col-98, COLlagen in Caenorhabditis elegans [O17805]

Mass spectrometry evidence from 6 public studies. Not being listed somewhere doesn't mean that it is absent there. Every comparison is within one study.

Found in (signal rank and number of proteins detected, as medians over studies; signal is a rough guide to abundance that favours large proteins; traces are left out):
adult worm: no. 1000 of 2100 (1 study)
whole body: no. 2300 of 5100 (3 studies, 1400 to 3300)

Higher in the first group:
adult day 10 vs adult day 5, in single whole adult Caenorhabditis elegans worms: 2.4× (n=10)
day 5 vs day 1 of adulthood, wild type, in whole adult C. elegans worms: 2.9× (n=4)

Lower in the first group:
adult day 5 vs adult day 1, in single whole adult Caenorhabditis elegans worms: 2.3× (n=11)
UV-B (60 mJ/cm2, 6 h) vs mock treatment, in whole L1 larvae of Caenorhabditis elegans (wild type N2): 3.7× (n=5)
UV-B (60 mJ/cm2, 6 h) vs mock treatment, in whole L1 larvae of Caenorhabditis elegans lin-52(n771) mutants: 4.6× (n=5)
ncl-1 RNAi vs control RNAi at adult day 2, in whole adult Caenorhabditis elegans worms fed E. coli HT115: 2.4× (n=5)
adult day 12 vs adult day 2, both control RNAi, in whole adult Caenorhabditis elegans worms fed E. coli HT115: quantified only in control day 2 (n=5)